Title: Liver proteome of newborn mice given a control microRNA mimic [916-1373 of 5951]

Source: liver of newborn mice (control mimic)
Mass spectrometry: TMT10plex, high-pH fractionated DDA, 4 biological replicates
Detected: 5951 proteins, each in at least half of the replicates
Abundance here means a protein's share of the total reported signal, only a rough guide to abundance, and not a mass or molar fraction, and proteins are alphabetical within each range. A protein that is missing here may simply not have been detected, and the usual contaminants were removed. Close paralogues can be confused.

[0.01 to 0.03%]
A1cf APOBEC1 complementation factor
Abca1 Phospholipid-transporting ATPase ABCA1
Abca6 ATP-binding cassette sub-family A member 6
Abcf2 ATP-binding cassette sub-family F member 2
Abhd14b Putative protein-lysine deacylase ABHD14B
Acad10 Acyl-CoA dehydrogenase family member 10
Acad8 Isobutyryl-CoA dehydrogenase, mitochondrial
Acadsb Short/branched chain specific acyl-CoA dehydrogenase, mitochondrial
Acin1 Apoptotic chromatin condensation inducer in the nucleus
Acsf3 Malonate--CoA ligase ACSF3, mitochondrial
Acsm3 Acyl-coenzyme A synthetase ACSM3, mitochondrial
Actn2 Alpha-actinin-2
Actr2 Actin-related protein 2
Acy1 Aminoacylase-1
Adsl Adenylosuccinate lyase
Afdn Afadin
Ago2 Protein argonaute-2
Agpat3 1-acyl-sn-glycerol-3-phosphate acyltransferase gamma
Ahcyl1 S-adenosylhomocysteine hydrolase-like protein 1
Ahsa1 Activator of 90 kDa heat shock protein ATPase homolog 1
Aimp2 Aminoacyl tRNA synthase complex-interacting multifunctional protein 2
Akr1d1 Aldo-keto reductase family 1 member D1
Aldh16a1 Aldehyde dehydrogenase family 16 member A1
Alyref THO complex subunit 4
Ambp Protein AMBP
Anxa3 Annexin A3
Ap2a1 AP-2 complex subunit alpha-1
Ap3b1 AP-3 complex subunit beta-1
Apcs Serum amyloid P-component
Apmap Adipocyte plasma membrane-associated protein
Apoc1 Apolipoprotein C-I
Apoh Beta-2-glycoprotein 1
Apool MICOS complex subunit Mic27
Arf3 ADP-ribosylation factor 3
Arfgef2 Brefeldin A-inhibited guanine nucleotide-exchange protein 2
Arhgap1 Rho GTPase-activating protein 1
Arpc3 Actin-related protein 2/3 complex subunit 3
Arpc5 Actin-related protein 2/3 complex subunit 5
As3mt Arsenite methyltransferase
Asgr2 Asialoglycoprotein receptor 2
Atl2 Atlastin-2
Atl3 Atlastin-3
Atp1b1 Sodium/potassium-transporting ATPase subunit beta-1
Atp5f1e ATP synthase F(1) complex subunit epsilon, mitochondrial
Atp6v1d V-type proton ATPase subunit D
Atp6v1e1 V-type proton ATPase subunit E 1
Baz1b Tyrosine-protein kinase BAZ1B
Bckdhb 2-oxoisovalerate dehydrogenase subunit beta, mitochondrial
Bclaf1 Bcl-2-associated transcription factor 1
Blvra Biliverdin reductase A
C5 Complement C5
Capn2 Calpain-2 catalytic subunit
Capza2 F-actin-capping protein subunit alpha-2
Ccar2 Cell cycle and apoptosis regulator protein 2
Ccdc47 PAT complex subunit CCDC47
Ccdc93 Coiled-coil domain-containing protein 93
Cdc42bpb Serine/threonine-protein kinase MRCK beta
Cel Bile salt-activated lipase
Celf1 CUGBP Elav-like family member 1
Ces3a Carboxylesterase 3A
Cfh Complement factor H
Cfl2 Cofilin-2
Chmp1b1 Charged multivesicular body protein 1B1
Chmp4b Charged multivesicular body protein 4b
Ckap5 Cytoskeleton-associated protein 5
Ckb Creatine kinase B-type
Clic1 Chloride intracellular channel protein 1
Clint1 Clathrin interactor 1
Clip1 CAP-Gly domain-containing linker protein 1
Cmas N-acylneuraminate cytidylyltransferase
Cnbp CCHC-type zinc finger nucleic acid binding protein
Cndp2 Cytosolic non-specific dipeptidase
Cnot1 CCR4-NOT transcription complex subunit 1
Coasy Bifunctional coenzyme A synthase
Col12a1 Collagen alpha-1(XII) chain
Col18a1 Collagen alpha-1(XVIII) chain
Col1a1 Collagen alpha-1(I) chain
Col6a2 Collagen alpha-2(VI) chain
Comt Catechol O-methyltransferase
Coro7 Coronin-7
Cox5b Cytochrome c oxidase subunit 5B, mitochondrial
Cp Ceruloplasmin
Cpne3 Copine-3
Cpsf6 Cleavage and polyadenylation specificity factor subunit 6
Crip2 Cysteine-rich protein 2
Cryz Quinone oxidoreductase
Cstb Cystatin-B
Cstdc4 Cystatin domain-containing 4
Ctsa Lysosomal protective protein
Ctsd Cathepsin D
Cul2 Cullin-2
Cyfip1 Cytoplasmic FMR1-interacting protein 1
Cyp2c70 Cytochrome P450 2C70
Cyp2d10 Cytochrome P450 2D10
Cyp2f2 Cytochrome P450 2F2
Cyp2j5 Cytochrome P450 2J5
Cyp39a1 24-hydroxycholesterol 7-alpha-hydroxylase
Cyp3a13 Cytochrome P450 3A13
Cyp3a44 Cytochrome P450 3A
Cyp8b1 7-alpha-hydroxycholest-4-en-3-one 12-alpha-hydroxylase
Dcaf8 DDB1- and CUL4-associated factor 8
Dcps m7GpppX diphosphatase
Dcxr L-xylulose reductase
Ddi2 Protein DDI1 homolog 2
Ddrgk1 DDRGK domain-containing protein 1
Ddt D-dopachrome decarboxylase
Ddx17 Probable ATP-dependent RNA helicase DDX17
Ddx19a ATP-dependent RNA helicase DDX19A
Ddx23 RNA helicase
Ddx6 Probable ATP-dependent RNA helicase DDX6
Dhcr24 Delta(24)-sterol reductase
Dhcr7 7-dehydrocholesterol reductase
Dhrs7 Dehydrogenase/reductase SDR family member 7
Diaph1 Protein diaphanous homolog 1
Dlat Dihydrolipoyllysine-residue acetyltransferase component of pyruvate dehydrogenase complex, mitochondrial
Dlg1 Disks large homolog 1
Dnajb1 DnaJ homolog subfamily B member 1
Dnajb11 DnaJ homolog subfamily B member 11
Dnajc11 DnaJ homolog subfamily C member 11
Dnajc13 DnaJ heat shock protein family (Hsp40) member C13
Dnajc19 Mitochondrial import inner membrane translocase subunit TIM14
Dnajc7 DnaJ homolog subfamily C member 7
Dnm1l Dynamin-1-like protein
Dnpep Aspartyl aminopeptidase
Eci2 Enoyl-CoA delta isomerase 2
Eef1b Elongation factor 1-beta
Eftud2 116 kDa U5 small nuclear ribonucleoprotein component
Egfr Epidermal growth factor receptor
Ehd3 EH domain-containing protein 3
Eif2s3x Eukaryotic translation initiation factor 2 subunit 3, X-linked
Eif3i Eukaryotic translation initiation factor 3 subunit I
Eif3j1 Eukaryotic translation initiation factor 3 subunit J-A
Eif4a3 Eukaryotic initiation factor 4A-III
Eif4g2 Eukaryotic translation initiation factor 4 gamma 2
Eif5 Eukaryotic translation initiation factor 5
Elob Elongin-B
Eml2 Echinoderm microtubule-associated protein-like 2
Epb41 Protein 4.1
Epb41l2 Band 4.1-like protein 2
Eppk1 Epiplakin
Esyt1 Extended synaptotagmin-1
F10 Coagulation factor X
F2 Prothrombin
Fabp4 Fatty acid-binding protein, adipocyte
Fads2 Acyl-CoA 6-desaturase
Faf2 FAS-associated factor 2
Fahd1 Oxaloacetate tautomerase FAHD1, mitochondrial
Farsa Phenylalanine--tRNA ligase alpha subunit
Fen1 Flap endonuclease 1
Fgg Fibrinogen gamma chain
Flii Protein flightless-1 homolog
Flnc Filamin-C
Fndc3b Fibronectin type III domain-containing protein 3B
Fscn1 Fascin
Fubp1 Far upstream element-binding protein 1
Gbe1 1,4-alpha-glucan-branching enzyme
Gbf1 Golgi-specific brefeldin A-resistance guanine nucleotide exchange factor 1
Gbp7 Guanylate-binding protein 7
Gckr Glucokinase regulatory protein
Gclc Glutamate--cysteine ligase catalytic subunit
Gfm1 Elongation factor G, mitochondrial
Gimap4 GTPase IMAP family member 4
Glod4 Glyoxalase domain-containing protein 4
Gnai2 Guanine nucleotide-binding protein G(i) subunit alpha-2
Gne Bifunctional UDP-N-acetylglucosamine 2-epimerase/N-acetylmannosamine kinase
Golga4 Golgin subfamily A member 4
Golim4 Golgi integral membrane protein 4
Gpx4 Phospholipid hydroperoxide glutathione peroxidase GPX4
Grb10 Growth factor receptor-bound protein 10
Gsn Gelsolin
Gsta4 Glutathione S-transferase A4
Gstp3 Glutathione S-transferase
Gstt1 Glutathione S-transferase theta-1
Gtf2i General transcription factor II-I
Gucy1b1 Guanylate cyclase soluble subunit beta-1
Gusb Beta-glucuronidase
H2-K1 H-2 class I histocompatibility antigen, K-B alpha chain
H2bc21 Histone H2B type 2-E
Hal Histidine ammonia-lyase
Hao2 2-Hydroxyacid oxidase 2
Hdac1 Histone deacetylase 1
Helz2 3'-5' exoribonuclease HELZ2
Hexa Beta-hexosaminidase subunit alpha
Hgd Homogentisate 1,2-dioxygenase
Hk1 Hexokinase-1
Hkdc1 Hexokinase HKDC1
Hmga1 High mobility group protein HMG-I/HMG-Y
Hmgcs1 Hydroxymethylglutaryl-CoA synthase, cytoplasmic
Hmgn1 Non-histone chromosomal protein HMG-14
Hnrnpa0 Heterogeneous nuclear ribonucleoprotein A0
Hnrnpf Heterogeneous nuclear ribonucleoprotein F
Hnrnpll Heterogeneous nuclear ribonucleoprotein L-like
Hnrnpr Heterogeneous nuclear ribonucleoprotein R
Hnrnpul1 Heterogeneous nuclear ribonucleoprotein U-like protein 1
Hoga1 4-hydroxy-2-oxoglutarate aldolase, mitochondrial
Hsd17b12 Very-long-chain 3-oxoacyl-CoA reductase
Hsd17b13 17-beta-hydroxysteroid dehydrogenase 13
Hspe1 10 kDa heat shock protein, mitochondrial
Hsph1 Heat shock protein 105 kDa
Htatip2 Protein HTATIP2
Huwe1 E3 ubiquitin-protein ligase HUWE1
Idh3g Isocitrate dehydrogenase [NAD] subunit gamma 1, mitochondrial
Idi1 Isopentenyl-diphosphate Delta-isomerase 1
Ifi204 Interferon-activable protein 204
Ilf3 Interleukin enhancer-binding factor 3
Impdh2 Inosine-5'-monophosphate dehydrogenase 2
Inhca Inhibitor of carbonic anhydrase
Ipo5 Importin-5
Itga1 Integrin alpha-1
Itih4 Inter alpha-trypsin inhibitor, heavy chain 4
Itpr2 Inositol 1,4,5-trisphosphate-gated calcium channel ITPR2
Itsn1 Intersectin-1
Iyd Iodotyrosine deiodinase 1
Khdrbs1 KH domain-containing, RNA-binding, signal transduction-associated protein 1
Khk Ketohexokinase
Kmo Kynurenine 3-monooxygenase
Lactb Serine beta-lactamase-like protein LACTB, mitochondrial
Lactb2 Endoribonuclease LACTB2
Lamb1 Laminin subunit beta-1
Larp4 La-related protein 4
Lcn2 Neutrophil gelatinase-associated lipocalin
Letm1 Mitochondrial proton/calcium exchanger protein
Lin7c Protein lin-7 homolog C
Lman2 Vesicular integral-membrane protein VIP36
Lonp2 Lon protease homolog 2, peroxisomal
Lpgat1 Acyl-CoA:lysophosphatidylglycerol acyltransferase 1
Lrrfip1 Leucine-rich repeat flightless-interacting protein 1
Lta4h Leukotriene A-4 hydrolase
Macroh2a1 Core histone macro-H2A.1
Man2b1 Lysosomal alpha-mannosidase
Mapre1 Microtubule-associated protein RP/EB family member 1
Marcks Myristoylated alanine-rich C-kinase substrate
Mat2a S-adenosylmethionine synthase isoform type-2
Mcam Cell surface glycoprotein MUC18
Mccc2 Methylcrotonoyl-CoA carboxylase beta chain, mitochondrial
Mcm2 DNA replication licensing factor MCM2
Mecr Enoyl-[acyl-carrier-protein] reductase, mitochondrial
Metap2 Methionine aminopeptidase 2
Mgst1 Microsomal glutathione S-transferase 1
Mif Macrophage migration inhibitory factor
Mogs Mannosyl-oligosaccharide glucosidase
Mpc1 Mitochondrial pyruvate carrier 1
Mpst 3-mercaptopyruvate sulfurtransferase
Mrpl46 Large ribosomal subunit protein mL46
Mrps15 Small ribosomal subunit protein uS15m
Msh6 DNA mismatch repair protein Msh6
Mt2 Metallothionein-2
Mtch2 Mitochondrial carrier homolog 2
Mtco2 Cytochrome c oxidase subunit 2
Mtrex Exosome RNA helicase MTR4
Mybpc1 Myosin-binding protein C, slow-type
Myl11 Myosin regulatory light chain 11
Myo1b Unconventional myosin-Ib
Myo6 Unconventional myosin-VI
Nadk2 NAD kinase 2, mitochondrial
Nasp Nuclear autoantigenic sperm protein
Nckap1 Nck-associated protein 1
Ncln BOS complex subunit NCLN
Ncstn Nicastrin
Ndrg2 Protein NDRG2
Ndufa2 NADH dehydrogenase [ubiquinone] 1 alpha subcomplex subunit 2
Ndufa6 NADH dehydrogenase [ubiquinone] 1 alpha subcomplex subunit 6
Ndufb4 NADH dehydrogenase [ubiquinone] 1 beta subcomplex subunit 4
Ndufb5 NADH dehydrogenase [ubiquinone] 1 beta subcomplex subunit 5, mitochondrial
Ndufb9 NADH dehydrogenase [ubiquinone] 1 beta subcomplex subunit 9
Ndufs2 NADH dehydrogenase [ubiquinone] iron-sulfur protein 2, mitochondrial
Nfs1 Cysteine desulfurase
Nit2 Omega-amidase NIT2
Nolc1 Nucleolar and coiled-body phosphoprotein 1
Npepps Puromycin-sensitive aminopeptidase
Nsf Vesicle-fusing ATPase
Nsfl1c NSFL1 cofactor p47
Nup210 Nuclear pore membrane glycoprotein 210
Nup98 Nuclear pore complex protein Nup98-Nup96
Oplah 5-oxoprolinase
P03987 Ig gamma-3 chain C region
Paqr9 Membrane progesterone receptor epsilon
Pcbd1 Pterin-4-alpha-carbinolamine dehydratase
Pcna Proliferating cell nuclear antigen
Pcnp PEST proteolytic signal-containing nuclear protein
Pdcd5 Programmed cell death protein 5
Pdhx Pyruvate dehydrogenase protein X component, mitochondrial
Pdlim5 PDZ and LIM domain protein 5
Pdxdc1 Pyridoxal-dependent decarboxylase domain-containing protein 1
Pex1 Peroxisomal ATPase PEX1
Pgm3 Phosphoacetylglucosamine mutase
Pgrmc1 Membrane-associated progesterone receptor component 1
Phf5a PHD finger-like domain-containing protein 5A
Pin4 Peptidyl-prolyl cis-trans isomerase NIMA-interacting 4
Pitpna Phosphatidylinositol transfer protein alpha isoform
Pkp2 Plakophilin-2
Plin3 Perilipin-3
Plod1 Procollagen-lysine,2-oxoglutarate 5-dioxygenase 1
Pls1 Plastin-1
Pml Protein PML
Pmm2 Phosphomannomutase 2
Pmpca Mitochondrial-processing peptidase subunit alpha
Pnpo Pyridoxine-5'-phosphate oxidase
Pnpt1 Polyribonucleotide nucleotidyltransferase 1, mitochondrial
Polr2a DNA-directed RNA polymerase II subunit RPB1
Polr2b DNA-directed RNA polymerase II subunit RPB2
Ppif Peptidyl-prolyl cis-trans isomerase F, mitochondrial
Ppm1g Protein phosphatase 1G
Ppp1r7 Protein phosphatase 1 regulatory subunit 7
Ppp3ca Protein phosphatase 3 catalytic subunit alpha
Ppp5c Serine/threonine-protein phosphatase 5
Prdx4 Peroxiredoxin-4
Prkar2a cAMP-dependent protein kinase type II-alpha regulatory subunit
Prpf3 U4/U6 small nuclear ribonucleoprotein Prp3
Prps1 Ribose-phosphate pyrophosphokinase 1
Psma5 Proteasome subunit alpha type-5
Psmb5 Proteasome subunit beta type-5
Psmb7 Proteasome subunit beta type-7
Psmb8 Proteasome subunit beta type-8
Psmd14 26S proteasome non-ATPase regulatory subunit 14
Ptges2 Prostaglandin E synthase 2
Ptgr3 Prostaglandin reductase-3
Puf60 Poly(U)-binding-splicing factor PUF60
Purb Transcriptional regulator protein Pur-beta
Pxn Paxillin
Pygm Glycogen phosphorylase, muscle form
Pyroxd2 Pyridine nucleotide-disulfide oxidoreductase domain-containing protein 2
Q91V76 Ester hydrolase C11orf54 homolog
Qdpr Dihydropteridine reductase
Rab10 Ras-related protein Rab-10
Rab14 Ras-related protein Rab-14
Rab1b Ras-related protein Rab-1B
Rab6a Ras-related protein Rab-6A
Rab8a Ras-related protein Rab-8A
Ran GTP-binding nuclear protein Ran
Rangap1 Ran GTPase-activating protein 1
Rbm14 RNA-binding protein 14
Rbm25 RNA-binding protein 25
Rbm3 RNA-binding protein 3
Rbm39 RNA-binding protein 39
Rbmxl1 RNA binding motif protein, X-linked-like-1
Rbp1 Retinol-binding protein 1
Rhoa Transforming protein RhoA
Rida 2-iminobutanoate/2-iminopropanoate deaminase
Rigi Antiviral innate immune response receptor RIG-I
Rmdn1 Regulator of microtubule dynamics protein 1
Rnh1 Ribonuclease inhibitor
Rock1 Rho-associated protein kinase 1
Rock2 Rho-associated protein kinase 2
Rpl22 Large ribosomal subunit protein eL22
Rpl23 Large ribosomal subunit protein uL14
Rpl36 Large ribosomal subunit protein eL36
Rpl36a Large ribosomal subunit protein eL42
Rpl9 Large ribosomal subunit protein uL6
Rps13 Small ribosomal subunit protein uS15
Rps14 Small ribosomal subunit protein uS11
Rps15 Small ribosomal subunit protein uS19
Rps6ka3 Ribosomal protein S6 kinase alpha-3
Rpsa Small ribosomal subunit protein uS2
Rsl1d1 Ribosomal L1 domain-containing protein 1
S100a8 Protein S100-A8
Safb Scaffold attachment factor B1
Samhd1 Deoxynucleoside triphosphate triphosphohydrolase SAMHD1
Samm50 Sorting and assembly machinery component 50 homolog
Sap18 Histone deacetylase complex subunit SAP18
Sars1 Serine--tRNA ligase, cytoplasmic
Sart1 U4/U6.U5 tri-snRNP-associated protein 1
Scamp3 Secretory carrier-associated membrane protein 3
Sec14l2 SEC14-like protein 2
Sec14l4 SEC14-like protein 4
Sec22b Vesicle-trafficking protein SEC22b
Sec24a Protein transport protein Sec24A
Sec24d Sec24-related gene family, member D (S. cerevisiae)
Sel1l Protein sel-1 homolog 1
Septin11 Septin-11
Septin4 Septin-4
Serpina3n Serine protease inhibitor A3N
Serpinf2 Alpha-2-antiplasmin
Set Protein SET
Sf3a3 Splicing factor 3A subunit 3
Sfxn1 Sideroflexin-1
Sfxn2 Sideroflexin-2
Sh3glb1 Endophilin-B1
Slc25a1 Tricarboxylate transport protein, mitochondrial
Slc25a10 Mitochondrial dicarboxylate carrier
Slc25a15 Mitochondrial ornithine transporter 1
Slc3a2 Amino acid transporter heavy chain SLC3A2
Slc4a1 Band 3 anion transport protein
Slco1b2 Solute carrier organic anion transporter family member 1B2
Slmap Sarcolemmal membrane-associated protein
Smarca4 SWI/SNF-related matrix-associated actin-dependent regulator of chromatin subfamily A member 4
Smarcc2 SWI/SNF complex subunit SMARCC2
Smchd1 Structural maintenance of chromosomes flexible hinge domain-containing protein 1
Snrpa1 U2 small nuclear ribonucleoprotein A'
Snrpb Small nuclear ribonucleoprotein-associated protein B
Snw1 SNW domain-containing protein 1
Soat2 Sterol O-acyltransferase 2
Sod2 Superoxide dismutase [Mn], mitochondrial
Son Protein SON
Spag9 C-Jun-amino-terminal kinase-interacting protein 4
Spryd4 SPRY domain-containing protein 4
Srprb Signal recognition particle receptor subunit beta
Srsf4 Serine/arginine-rich splicing factor 4
Ssrp1 FACT complex subunit SSRP1
Stab1 Stabilin-1
Stard10 START domain-containing protein 10
Stat1 Signal transducer and activator of transcription 1
Stfa3 Stefin-3
Stx12 Syntaxin-12
Stx7 Syntaxin-7
Sult1a1 Sulfotransferase 1A1
Sympk Symplekin
Taf15 TAF15 RNA polymerase II, TATA box binding protein (TBP)-associated factor
Tardbp TAR DNA-binding protein 43
Tbca Tubulin-specific chaperone A
Tbl2 Transducin beta-like protein 2
Tcerg1 Transcription elongation regulator 1
Tcof1 Treacle protein
Tecr Very-long-chain enoyl-CoA reductase
Tfr2 Transferrin receptor protein 2
Tgfbi Transforming growth factor-beta-induced protein ig-h3
Tgtp2 T-cell-specific guanine nucleotide triphosphate-binding protein 2
Thbs1 Thrombospondin-1
Thoc2 THO complex subunit 2
Timm50 Mitochondrial import inner membrane translocase subunit TIM50
Tln2 Talin-2
Tmed7 Transmembrane p24-trafficking protein 7
Tmed9 Transmembrane emp24 domain-containing protein 9
Tmem214 Transmembrane protein 214
Tmpo Lamina-associated polypeptide 2, isoforms alpha/zeta
Tpm2 Tropomyosin beta chain
Trip11 Thyroid hormone receptor interactor 11
Trip12 E3 ubiquitin-protein ligase TRIP12
Trnt1 CCA tRNA nucleotidyltransferase 1, mitochondrial
Twf1 Twinfilin-1
Txn Thioredoxin
U2af2 Splicing factor U2AF 65 kDa subunit
U2surp U2 snRNP-associated SURP motif-containing protein
Ubxn1 UBX domain-containing protein 1
Ubxn4 UBX domain-containing protein 4
Uchl5 Ubiquitin carboxyl-terminal hydrolase isozyme L5
Ufl1 E3 UFM1-protein ligase 1
Ugt2b17 UDP-glucuronosyltransferase 2B17
Uhrf1 E3 ubiquitin-protein ligase UHRF1
Uqcr10 Cytochrome b-c1 complex subunit 9
Usp14 Ubiquitin carboxyl-terminal hydrolase 14
Usp4 Ubiquitin carboxyl-terminal hydrolase 4
Usp47 Ubiquitin carboxyl-terminal hydrolase 47
Usp9x Ubiquitin carboxyl-terminal hydrolase 9X
Vamp8 Vesicle-associated membrane protein 8
Vcam1 Vascular cell adhesion protein 1
Vnn3 Vascular non-inflammatory molecule 3
Vps29 Vacuolar protein sorting-associated protein 29
Vps35 Vacuolar protein sorting-associated protein 35
Vtn Vitronectin
Vwa5a von Willebrand factor A domain-containing protein 5A
Xpnpep1 Xaa-Pro aminopeptidase 1
Xpo7 Exportin-7
Xrcc6 X-ray repair cross-complementing protein 6
Ybx1 Y-box-binding protein 1
Yme1l1 ATP-dependent zinc metalloprotease YME1L1
Zc3h15 Zinc finger CCCH domain-containing protein 15
Zfand1 AN1-type zinc finger protein 1